# Xenopus tropicalis gale, UDP-glucose 4-epimerase [F6UT59]

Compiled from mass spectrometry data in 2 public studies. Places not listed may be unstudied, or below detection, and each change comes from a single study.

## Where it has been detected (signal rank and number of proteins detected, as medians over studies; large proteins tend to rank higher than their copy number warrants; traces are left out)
• embryo; no. 460 of 1900 (1 study)
• toe tip; no. 720 of 2300 (1 study)
• back skin; no. 1200 of 2100 (1 study)
• toe tip with claw; no. 1300 of 2100 (1 study)

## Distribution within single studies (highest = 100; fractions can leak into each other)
• toe tip 100, back skin 33, toe tip with claw 26

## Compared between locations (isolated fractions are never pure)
• Xenopus tropicalis; clawless outer toe tips vs back skin: 3.1-fold higher (n=3)